# Ipo5, Importin N-terminal domain-containing protein, Cavia porcellus

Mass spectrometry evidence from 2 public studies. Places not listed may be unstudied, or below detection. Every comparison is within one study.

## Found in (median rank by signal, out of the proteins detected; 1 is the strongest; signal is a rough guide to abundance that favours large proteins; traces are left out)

* retina — #450 of 6600 (1 study)
* sclera — #520 of 6100 (1 study)
* choroid — #660 of 6700 (1 study)

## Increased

* left ventricle free wall of guinea pig hearts; aortic constriction plus isoproterenol heart failure vs sham control: 1.3-fold (n=4)